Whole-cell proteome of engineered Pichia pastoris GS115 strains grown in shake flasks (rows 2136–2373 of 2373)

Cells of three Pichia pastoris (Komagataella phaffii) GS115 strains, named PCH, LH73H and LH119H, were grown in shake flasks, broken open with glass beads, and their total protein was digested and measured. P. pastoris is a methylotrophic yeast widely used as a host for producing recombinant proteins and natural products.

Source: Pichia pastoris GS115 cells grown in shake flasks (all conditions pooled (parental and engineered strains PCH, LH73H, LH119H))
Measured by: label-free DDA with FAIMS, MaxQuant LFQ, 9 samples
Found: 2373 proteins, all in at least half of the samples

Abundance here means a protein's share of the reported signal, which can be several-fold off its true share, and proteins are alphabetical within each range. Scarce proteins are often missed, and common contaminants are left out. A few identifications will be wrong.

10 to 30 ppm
LCL2 Long chronological lifespan protein 2
MED16 Mediator of RNA polymerase II transcription subunit 16
MED18 Mediator of RNA polymerase II transcription subunit 18
MED4 Mediator of RNA polymerase II transcription subunit 4
MMM1 Maintenance of mitochondrial morphology protein 1
OCA5 Oxidant-induced cell-cycle arrest protein 5
PAS_c131_0004 Non-specific serine/threonine protein kinase
PAS_chr1-1_0046 Component of the SSU processome, which is required for pre-18S rRNA processing
PAS_chr1-1_0101 Arrestin_N domain-containing protein
PAS_chr1-1_0119 Zinc finger protein
PAS_chr1-1_0138 Component of the mitochondrial outer membrane sorting and assembly machinery (SAM) complex
PAS_chr1-1_0170 N-myristoylated calcium-binding protein that may have a role in intracellular signaling
PAS_chr1-1_0190 Non-catalytic subunit of N-terminal acetyltransferase of the NatC type
PAS_chr1-1_0197 Conserved protein that may act as a chaperone in the degradation of cytochrome c oxidase subunits
PAS_chr1-1_0244 SWR1-complex protein 3
PAS_chr1-1_0269 Putative RNA helicase related to Ski2p, involved in translation inhibition of non-poly(A) mRNAs
PAS_chr1-1_0292 Protein involved in rRNA processing
PAS_chr1-1_0317 WD_REPEATS_REGION domain-containing protein
PAS_chr1-1_0371 Transcription factor (BHLH) involved in interorganelle communication
PAS_chr1-1_0392 Asparaginyl-tRNA synthetase
PAS_chr1-1_0395 Nucleotide pyrophosphatase/phosphodiesterase family member
PAS_chr1-1_0480 Tyrosyl-DNA phosphodiesterase 1
PAS_chr1-3_0030 Subunit of heteropentameric Replication factor C (RF-C)
PAS_chr1-3_0040 zf-C2HC5 domain-containing protein
PAS_chr1-3_0071 Subunit of the nuclear pore complex (NPC)
PAS_chr1-3_0078 S-adenosyl-L-methionine uroporphyrinogen III transmethylase
PAS_chr1-3_0092 SPOUT methyltransferase
PAS_chr1-3_0108 Ubiquitin-specific protease that deubiquitinates ubiquitin-protein moieties
PAS_chr1-3_0171 Uncharacterized protein
PAS_chr1-3_0186 Sidoreflexin
PAS_chr1-3_0233 Zn(2)-C6 fungal-type domain-containing protein
PAS_chr1-3_0259 Cytoplasmic protein required for replication of Brome mosaic virus in S. cerevisiae
PAS_chr1-3_0262 Mitochondrial membrane protein that coordinates expression of mitochondrially-encoded genes
PAS_chr1-3_0266 TPR_REGION domain-containing protein
PAS_chr1-3_0288 Uncharacterized protein
PAS_chr1-4_0041 Multicopper oxidase, integral membrane protein with similarity to Fet3p
PAS_chr1-4_0062 Mitochondrial inner membrane i-AAA protease complex subunit
PAS_chr1-4_0092 Exosome component
PAS_chr1-4_0128 Essential protein required for determination of budding pattern
PAS_chr1-4_0155 Mediator of RNA polymerase II transcription subunit 15
PAS_chr1-4_0281 Telobox-containing general regulatory factor
PAS_chr1-4_0303 Hydroxymethylbilane synthase
PAS_chr1-4_0356 ATP-dependent RNA helicase DBP10
PAS_chr1-4_0375 Protein kinase domain-containing protein
PAS_chr1-4_0444 DNA replication complex GINS protein SLD5
PAS_chr1-4_0452 Exocyst complex component Sec6
PAS_chr1-4_0498 One of three possible beta-subunits of the Snf1 kinase complex
PAS_chr1-4_0508 Protein involved in regulated synthesis of PtdIns(3,5)P(2)
PAS_chr1-4_0533 Guanine nucleotide exchange factor (GEF or GDP-release factor) for Cdc42p
PAS_chr1-4_0563 Mitochondrial protein, forms a heterodimer complex with Mto1p
PAS_chr1-4_0577 Mitochondrial inner membrane insertase
PAS_chr1-4_0640 U3 small nucleolar RNA-associated protein
PAS_chr1-4_0655 tRNA(Phe) 7-((3-amino-3-carboxypropyl)-4-demethylwyosine(37)-N(4))-methyltransferase
PAS_chr1-4_0679 Transcription initiation factor IIF subunit beta
PAS_chr1-4_0695 SET domain-containing protein
PAS_chr1-4_0697 Dihydrofolate reductase
PAS_chr1-4_0700 Protein kinase domain-containing protein
PAS_chr2-1_0066 Peripheral membrane protein with a role in endocytosis and vacuole integrity, interacts with Arl1p a
PAS_chr2-1_0067 Pseudouridine synthase, catalyzes only the formation of pseudouridine-55 (Psi55), a highly conserved
PAS_chr2-1_0099 V-SNARE coiled-coil homology domain-containing protein
PAS_chr2-1_0123 Isoleucyl-tRNA synthetase
PAS_chr2-1_0127 Protein YOP1
PAS_chr2-1_0163 DNA polymerase
PAS_chr2-1_0215 DNA binding protein with similarity to the S. pombe Snt2 protein
PAS_chr2-1_0216 mRNA-capping enzyme subunit alpha
PAS_chr2-1_0255 LDB19 domain-containing protein
PAS_chr2-1_0273 Pyridoxal kinase
PAS_chr2-1_0274 Postreplication repair E3 ubiquitin-protein ligase RAD18
PAS_chr2-1_0304 Kex2 proprotein convertase
PAS_chr2-1_0310 Uncharacterized protein
PAS_chr2-1_0356 Chromatin modification-related protein EAF3
PAS_chr2-1_0357 Palmitoylated, plasma membrane-bound casein kinase I isoform
PAS_chr2-1_0370 SWR1-complex protein 4
PAS_chr2-1_0485 FIST domain-containing protein
PAS_chr2-1_0505 DNA replication complex GINS protein PSF3
PAS_chr2-1_0519 AMP-activated serine/threonine protein kinase found in a complex containing Snf4p and members of the
PAS_chr2-1_0533 Hydroxymethylbilane hydrolyase [cyclizing]
PAS_chr2-1_0578 Tag1 N-terminal domain-containing protein
PAS_chr2-1_0708 Mitochondrial inner membrane protein
PAS_chr2-1_0743 DUF2428 domain-containing protein
PAS_chr2-1_0772 Component of the mannan polymerase I
PAS_chr2-1_0780 Transcriptional adapter 2
PAS_chr2-1_0801 Serine/threonine protein kinase that inhibits pheromone induced signalling downstream of MAPK
PAS_chr2-1_0832 OBG-type G domain-containing protein
PAS_chr2-1_0835 PlsC domain-containing protein
PAS_chr2-1_0863 U3 snoRNP protein
PAS_chr2-1_0867 PKS_ER domain-containing protein
PAS_chr2-2_0014 Guanyl-nucleotide exchange factor for the small G-protein Sec4p
PAS_chr2-2_0030 Sorting nexin family member
PAS_chr2-2_0037 AP-1 accessory protein
PAS_chr2-2_0092 Chaperone that specifically facilitates the assembly of cytochrome c oxidase
PAS_chr2-2_0139 Uncharacterized protein
PAS_chr2-2_0140 Putative histone acetylase, sequence-specific activator of histone genes
PAS_chr2-2_0153 Major transcriptional repressor of DNA-damage-regulated genes
PAS_chr2-2_0207 Peroxin-13
PAS_chr2-2_0245 Tryptophanyl-tRNA synthetase
PAS_chr2-2_0246 Protein HIR
PAS_chr2-2_0249 Mitochondrial GTPase 1
PAS_chr2-2_0299 Plasma membrane ATP binding cassette (ABC) transporter
PAS_chr2-2_0306 Structural maintenance of chromosomes protein
PAS_chr2-2_0310 Dipeptidyl aminopeptidase, Golgi integral membrane protein
PAS_chr2-2_0314 Glycerophosphocholine (GroPCho) phosphodiesterase
PAS_chr2-2_0333 Putative kinase
PAS_chr2-2_0374 Foie-gras_1 domain-containing protein
PAS_chr2-2_0412 Ribosome biogenesis protein RLP24
PAS_chr2-2_0452 DAO domain-containing protein
PAS_chr2-2_0461 Prefoldin subunit 1
PAS_chr2-2_0486 Uncharacterized protein
PAS_chr3_0058 NADPH:adrenodoxin oxidoreductase, mitochondrial
PAS_chr3_0073 Glycerol 3-phosphate/dihydroxyacetone phosphate dual substrate-specific sn-1 acyltransferase of the
PAS_chr3_0084 Zn(2)-C6 fungal-type domain-containing protein
PAS_chr3_0098 Uncharacterized protein
PAS_chr3_0173 Protein required for establishment and maintenance of sister chromatid condensation and cohesion
PAS_chr3_0205 Chromatin-associated protein
PAS_chr3_0209 Cytosolic protein required for sporulation
PAS_chr3_0212 Nucleolar protein
PAS_chr3_0217 Serine/threonine-protein phosphatase
PAS_chr3_0274 R-SNARE protein
PAS_chr3_0292 Protein BFR2
PAS_chr3_0338 Sulfhydryl oxidase
PAS_chr3_0347 Non-specific serine/threonine protein kinase
PAS_chr3_0355 CMD domain-containing protein
PAS_chr3_0375 Cyclin (Bur2p)-dependent protein kinase that functions in transcriptional regulation
PAS_chr3_0394 Putative GPI-anchored aspartic protease
PAS_chr3_0412 Uncharacterized protein
PAS_chr3_0421 Member of an oxysterol-binding protein family with seven members in S. cerevisiae
PAS_chr3_0443 tRNA (adenine(58)-N(1))-methyltransferase catalytic subunit TRM61
PAS_chr3_0469 Signal transducing MEK kinase
PAS_chr3_0515 Subunit of the alpha-1,6 mannosyltransferase complex
PAS_chr3_0535 Ceramide very long chain fatty acid hydroxylase
PAS_chr3_0554 Zinc-finger protein involved in transcriptional control of both nuclear and mitochondrial genes
PAS_chr3_0561 Gamma-glutamyltranspeptidase
PAS_chr3_0569 Biotin:apoprotein ligase, covalently modifies proteins with the addition of biotin
PAS_chr3_0602 Elongation of fatty acids protein
PAS_chr3_0603 Ribosomal RNA-processing protein 43
PAS_chr3_0607 DUF2012 domain-containing protein
PAS_chr3_0642 Subunit of the SF3a splicing factor complex, required for spliceosome assembly
PAS_chr3_0662 Ferrioxamine B transporter
PAS_chr3_0715 Nuclear pore membrane glycoprotein
PAS_chr3_0736 PH domain-containing protein
PAS_chr3_0849 Cytoplasmic response regulator, part of a two-component signal transducer that mediates osmosensing
PAS_chr3_0885 Nucleolar protein, component of the small subunit (SSU) processome containing the U3 snoRNA
PAS_chr3_0904 DNA repair protein RAD51 homolog
PAS_chr3_0916 Golgi GDP-mannose transporter
PAS_chr3_0931 Phosphoinositide binding protein required for vesicle formation in autophagy
PAS_chr3_0961 Replication factor A protein 3
PAS_chr3_1020 Uncharacterized protein
PAS_chr3_1030 Uncharacterized protein
PAS_chr3_1032 20S-pre-rRNA D-site endonuclease NOB1
PAS_chr3_1051 DNA-directed RNA polymerase III subunit RPC9
PAS_chr3_1062 Membrane protein of the plasma membrane and ER
PAS_chr3_1077 Component of the U4/U6-U5 snRNP complex, involved in the second catalytic step of splicing
PAS_chr3_1187 CYCLIN domain-containing protein
PAS_chr3_1235 Response regulatory domain-containing protein
PAS_chr3_1237 Uncharacterized protein
PAS_chr4_0076 One of two (See also PSK1) PAS domain containing S/T protein kinases
PAS_chr4_0080 Uncharacterized protein
PAS_chr4_0101 Mitochondrial aspartyl-tRNA synthetase, required for acylation of aspartyl-tRNA
PAS_chr4_0134 Sm-like protein involved in docking and fusion of exocytic vesicles
PAS_chr4_0169 Transcription factor that controls expression of many ribosome biogenesis genes
PAS_chr4_0173 Urea amidolyase, contains both urea carboxylase and allophanate hydrolase activities
PAS_chr4_0195 Non-specific serine/threonine protein kinase
PAS_chr4_0203 Proposed transcriptional activator, member of the Gal4p family of zinc cluster proteins
PAS_chr4_0220 Vacuolar cation channel
PAS_chr4_0269 Essential nuclear protein with a possible role in the osmoregulatory glycerol response
PAS_chr4_0298 Chromatin modification-related protein EAF1
PAS_chr4_0340 Zn(2)-C6 fungal-type domain-containing protein
PAS_chr4_0423 Nucleolar GTP-binding protein 2
PAS_chr4_0449 Protein required for the hydroxylation of heme O to form heme A
PAS_chr4_0479 Protein phosphatase
PAS_chr4_0487 Carbon source-responsive zinc-finger transcription factor
PAS_chr4_0500 Protein that induces appearance of
PAS_chr4_0501 Protein involved in regulation of mitochondrial expression of subunits 6 (Atp6p) and 8 (Atp8p)
PAS_chr4_0518 Transcription initiation factor IIF subunit alpha
PAS_chr4_0534 RIC1 domain-containing protein
PAS_chr4_0543 Uncharacterized protein
PAS_chr4_0581 Protein FYV10
PAS_chr4_0582 DUF2431 domain-containing protein
PAS_chr4_0606 Guanine nucleotide exchange factor (GEF)
PAS_chr4_0612 Peripherally bound inner membrane protein of the mitochondrial matrix
PAS_chr4_0636 Formin, nucleates the formation of linear actin filaments
PAS_chr4_0649 UBX (Ubiquitin regulatory X) domain-containing protein that interacts with Cdc48p
PAS_chr4_0651 Altered inheritance of mitochondria protein 24, mitochondrial
PAS_chr4_0653 Protein integral to the mitochondrial membrane
PAS_chr4_0678 Activator of C kinase protein 1
PAS_chr4_0695 Exocyst complex protein EXO70
PAS_chr4_0697 DNA-directed RNA polymerase III subunit RPC6
PAS_chr4_0701 Protein associated with U3 and U14 snoRNAs
PAS_chr4_0717 Multiple RNA-binding domain-containing protein 1
PAS_chr4_0745 Subunit of TFIIH and nucleotide excision repair factor 3 complexes
PAS_chr4_0769 F-box protein component of the SCF ubiquitin-ligase complex
PAS_chr4_0801 TLC domain-containing protein
PAS_chr4_0865 L-homoserine-O-acetyltransferase, catalyzes the conversion of homoserine to O-acetyl homoserine
PAS_chr4_0887 Transcription factor
PAS_chr4_0907 1-phosphatidylinositol phosphodiesterase
PAS_chr4_0912 Uncharacterized protein
PAS_chr4_0955 Uncharacterized protein
PAS_FragB_0061 Phosphoenolpyruvate carboxykinase (ATP)
PAS_FragB_0071 Uncharacterized protein
PAS_FragD_0021 Uncharacterized protein
UNG1 Uracil-DNA glycosylase
UTP25 U3 small nucleolar RNA-associated protein 25

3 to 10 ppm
PAS_chr1-1_0084 Protein involved in ER-associated protein degradation
PAS_chr1-1_0211 Vacuolar protein sorting-associated protein
PAS_chr1-1_0259 DNA-directed RNA polymerase III subunit
PAS_chr1-1_0404 Uncharacterized protein
PAS_chr1-3_0147 Protein implicated in polar growth, functionally redundant with Boi1p
PAS_chr1-4_0012 TFIID subunit (145 kDa)
PAS_chr1-4_0099 Component of the SPS plasma membrane amino acid sensor system (Ssy1p-Ptr3p-Ssy5p)
PAS_chr1-4_0204 DNA helicase
PAS_chr1-4_0397 Probable glutamine amidotransferase
PAS_chr2-1_0132 Uncharacterized protein
PAS_chr2-1_0180 Dopey_N domain-containing protein
PAS_chr2-1_0395 DNA polymerase III (Delta) subunit, essential for cell viability
PAS_chr2-1_0464 Metalloendopeptidase of the mitochondrial inner membrane
PAS_chr2-1_0574 Component of CORVET tethering complex
PAS_chr2-1_0613 Mitochondrial inner membrane half-type ATP-binding cassette (ABC) transporter
PAS_chr2-1_0788 Mu3-like subunit of the clathrin associated protein complex (AP-3)
PAS_chr2-1_0800 Mediator of RNA polymerase II transcription subunit 14
PAS_chr2-1_0873 VPS4-associated protein 1
PAS_chr2-2_0354 Spindle pole body component
PAS_chr2-2_0400 WD repeat-containing protein
PAS_chr2-2_0423 5-oxoprolinase
PAS_chr3_0075 Skg3/CAF120-like PH-like domain-containing protein
PAS_chr3_0158 Uncharacterized protein
PAS_chr3_0242 DNA topoisomerase I
PAS_chr3_0660 GTP/GDP exchange factor for Rsr1p (Bud1p) required for both axial and bipolar budding patterns
PAS_chr3_0700 Mto2_bdg domain-containing protein
PAS_chr3_1072 Exosome complex protein
PAS_chr3_1079 Uncharacterized protein
PAS_chr3_1221 ABC1 domain-containing protein
PAS_chr3_1249 RF_PROK_I domain-containing protein
PAS_chr4_0178 tRNA-dihydrouridine(47) synthase
PAS_chr4_0204 RNA polymerase II transcription factor B 38 kDa subunit
PAS_chr4_0238 RNA polymerase II transcription factor B subunit 2
PAS_chr4_0499 Part of the evolutionarily-conserved CCR4-NOT transcriptional regulatory complex
PAS_chr4_0604 B-type cyclin involved in cell cycle progression
RCF1 Respiratory supercomplex factor 1, mitochondrial